ileS (Isoleucine--tRNA ligase), Pseudomonas aeruginosa

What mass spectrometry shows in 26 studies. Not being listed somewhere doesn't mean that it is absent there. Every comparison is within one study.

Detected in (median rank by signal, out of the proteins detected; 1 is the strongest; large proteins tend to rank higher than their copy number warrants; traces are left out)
pellicle biofilm	no. 94 of 1800 (1 study)
cultured cells (Pseudomonas aeruginosa with Pseudomonas phage phiKZ)	no. 200 of 3000 (2 studies, 190 to 200)
cultured cells (Pseudomonas aeruginosa with Pseudomonas phage WCHPA-P1)	no. 260 of 3400 (1 study)
cultured cells	no. 290 of 2600 (21 studies, middle half 180 to 370)
intracellular in epithelial cells (Pseudomonas aeruginosa with Homo sapiens)	no. 680 of 4200 (1 study)

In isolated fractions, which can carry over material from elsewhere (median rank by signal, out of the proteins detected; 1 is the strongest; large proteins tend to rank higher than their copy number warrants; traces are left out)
cultured cells, soluble fraction	no. 290 of 2200 (1 study)
cultured cells, membranes	no. 690 of 3600 (1 study)

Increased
nutrient-replete growth vs 48 h nitrogen starvation, in Pseudomonas aeruginosa UCBPP-PA14 cells in MOPS minimal medium: 2.3x (n=4)

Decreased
10 µM calprotectin vs untreated, in Pseudomonas aeruginosa PA14 cells grown in metal-replete chemically defined medium: 1.7x (n=5)
analog C01 vs acetonitrile vehicle, in extracellular proteins from Pseudomonas aeruginosa PA14 cultures in minimal medium: 4.2x (n=6)